== Equus caballus KIF5B – Kinesin-like protein ==

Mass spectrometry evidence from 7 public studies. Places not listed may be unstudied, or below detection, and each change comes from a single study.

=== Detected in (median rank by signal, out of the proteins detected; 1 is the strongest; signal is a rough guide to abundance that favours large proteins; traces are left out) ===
- myofibroblasts: no. 160 of 3200 (1 study)
- right ventricle: no. 540 of 4600 (1 study)
- right atrium: no. 600 of 3900 (2 studies, 440 to 760)
- left ventricle: no. 590 of 3600 (2 studies, 520 to 660)
- left atrium: no. 630 of 3100 (3 studies, 490 to 690)
- superficial digital flexor tendon: no. 1100 of 4600 (1 study)
- common digital extensor tendon: no. 1200 of 3800 (1 study)
- deep digital flexor tendon: no. 1200 of 3900 (1 study)
- endometrium: no. 1300 of 2000 (1 study)
- articular cartilage: no. 1700 of 3000 (1 study)